Title: GRB2-associated-binding protein 2 (Gab2) in Rattus norvegicus [Q9EQH1]

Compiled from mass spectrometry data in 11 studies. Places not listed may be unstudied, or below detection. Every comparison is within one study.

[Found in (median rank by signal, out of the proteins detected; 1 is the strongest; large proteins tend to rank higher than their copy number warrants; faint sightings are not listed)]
NR8383 cells | #1700 of 3700 (2 studies, 910 to 2600)
PC12 cells | #1300 of 1900 (1 study)
spinal cord | #2900 of 7100 (1 study)
lateral septum | #2500 of 3800 (1 study)
cultured neuronal cells | #3200 of 6300 (1 study)
neurointermediate lobe of pituitary | #3900 of 7800 (1 study)
INS-1E cells | #6700 of 10000 (1 study)

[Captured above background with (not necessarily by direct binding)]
wild-type 14-3-3 pull-down vs K49E mutant 14-3-3 pull-down, both with vehicle, in GST-14-3-3 epsilon pull-downs from cortical neuron lysate of embryonic rats: quantified only in WT vehicle (n=3)

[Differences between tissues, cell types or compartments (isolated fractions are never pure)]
cytoplasm vs total lysate, in Rattus norvegicus INS-1E cells: 2.7-fold higher (n=3)

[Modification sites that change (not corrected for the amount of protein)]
S142 phosphorylation (Q9EQH1): DNP vs untreated, in differentiated rat L6 myotubes: 1.7-fold lower (n=4)
S149 phosphorylation (Q9EQH1): hyperosmotic stress vs untreated, in differentiated rat L6 myotubes: 2.4-fold higher (n=3)
S211 phosphorylation (Q9EQH1): TPA vs untreated, in differentiated rat L6 myotubes: 2.4-fold higher (n=3)
S211 phosphorylation (Q9EQH1): hyperosmotic stress vs untreated, in differentiated rat L6 myotubes: 3.4-fold higher (n=3)
S282 phosphorylation (Q9EQH1): TPA vs untreated, in differentiated rat L6 myotubes: 2.6-fold higher (n=3)
S282 phosphorylation (Q9EQH1): hyperosmotic stress vs untreated, in differentiated rat L6 myotubes: 2.7-fold higher (n=3)
S600 phosphorylation (Q9EQH1): hyperosmotic stress vs untreated, in differentiated rat L6 myotubes: 2.3-fold higher (n=3)
S623 phosphorylation (Q9EQH1): cyclosporine A (3 days) vs saline vehicle, in kidney of Wistar rats: 1.8-fold lower (n=4)
S623 phosphorylation (Q9EQH1): cyclosporine A (3 weeks) vs saline vehicle, in kidney of Wistar rats: 1.7-fold lower (n=4)
T284 phosphorylation (Q9EQH1): berberine vs untreated, in differentiated rat L6 myotubes: 3.1-fold higher (n=4)
T284 phosphorylation (Q9EQH1): DNP vs untreated, in differentiated rat L6 myotubes: 3.4-fold higher (n=4)
T284 phosphorylation (Q9EQH1): hyperosmotic stress vs untreated, in differentiated rat L6 myotubes: 18-fold higher (n=3)
T598 phosphorylation (Q9EQH1): hyperosmotic stress vs untreated, in differentiated rat L6 myotubes: 2.8-fold higher (n=3)
T621 phosphorylation (Q9EQH1): cyclosporine A (3 days) vs saline vehicle, in kidney of Wistar rats: 2.3-fold higher (n=4)
T621 phosphorylation (Q9EQH1): cyclosporine A (3 weeks) vs saline vehicle, in kidney of Wistar rats: 1.9-fold higher (n=4)